== thiE, Thiamine-phosphate synthase, Staphylococcus aureus [Q2FF35] ==

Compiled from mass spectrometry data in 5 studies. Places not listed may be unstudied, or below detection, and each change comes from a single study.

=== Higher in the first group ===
  ciprofloxacin-resistant vs ciprofloxacin-sensitive strain, both in TSB medium — ciprofloxacin-resistant Staphylococcus aureus (strain NCTC 8325 background) vs ciprofloxacin-sensitive Staphylococcus aureus (strain NCTC 8325 background) — 3.6-fold (n=3)
  6 h vs 3 h of growth — cells of Staphylococcus aureus USA300 LAC grown in TSB — 4.7-fold (n=4)
  16 h vs 3 h of growth — cells of Staphylococcus aureus USA300 LAC grown in TSB — 4.1-fold (n=4)

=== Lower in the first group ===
  monensin-resistant mutant 3 vs susceptible parent strain — Staphylococcus aureus USA300 JE2 strains grown in Mueller-Hinton broth — 1.5-fold (n=2)
  monensin-resistant mutant 4 vs susceptible parent strain — Staphylococcus aureus USA300 JE2 strains grown in Mueller-Hinton broth — 1.5-fold (n=2)
  6 µM L15 (5 h) vs DMSO — Staphylococcus aureus USA300 Lac (JE2) cells — 1.8-fold (n=4)
  growth in milk vs growth on bovine serum — Staphylococcus aureus JE2 (MRSA) cultures grown on agar — 250-fold (n=5)